**GORASP2 (Golgi reassembly stacking protein 2) in Canis lupus [E2RHJ7]**

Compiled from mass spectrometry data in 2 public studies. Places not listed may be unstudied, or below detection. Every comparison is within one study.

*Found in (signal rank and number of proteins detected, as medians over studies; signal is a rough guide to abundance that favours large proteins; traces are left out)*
- endothelial colony-forming cells: rank 1100 of 7200 (1 study)

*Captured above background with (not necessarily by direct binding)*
- claudin 10b pull-down vs GFP alone — anti-GFP pull-downs from MDCK-C7 cells expressing tagged human claudins or GFP — 9.8-fold (n=4)
- claudin 18.2 pull-down vs GFP alone — anti-GFP pull-downs from MDCK-C7 cells expressing tagged human claudins or GFP — 2.4-fold (n=4)